Large ribosomal subunit protein uL3 (rplC), Clostridioides difficile

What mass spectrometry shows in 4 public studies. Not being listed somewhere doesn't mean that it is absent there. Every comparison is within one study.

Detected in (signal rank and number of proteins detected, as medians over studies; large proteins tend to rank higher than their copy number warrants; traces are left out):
cultured cells  rank 55 of 1600 (3 studies, 40 to 79)
cultured cells (Clostridioides difficile with Agathobacter rectalis)  rank 78 of 1700 (1 study)
spores  rank 150 of 1100 (1 study)